== Ethyl 3-(N-butylacetamido)propionate ==

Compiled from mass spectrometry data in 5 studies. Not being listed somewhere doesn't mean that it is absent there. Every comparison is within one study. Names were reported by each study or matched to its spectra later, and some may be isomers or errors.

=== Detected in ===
• coastal seawater (microbial community); 2 studies
• sea spray aerosol (microbial community); 1 study
• river water (microbial community); 1 study

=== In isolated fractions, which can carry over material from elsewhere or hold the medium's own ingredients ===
• coral reef seawater, dissolved organic matter (microbial community); 1 study
• river water, PPL-extractable dissolved organic matter (microbial community); 1 study
• surf zone water, PPL-extractable dissolved organic matter (microbial community); 1 study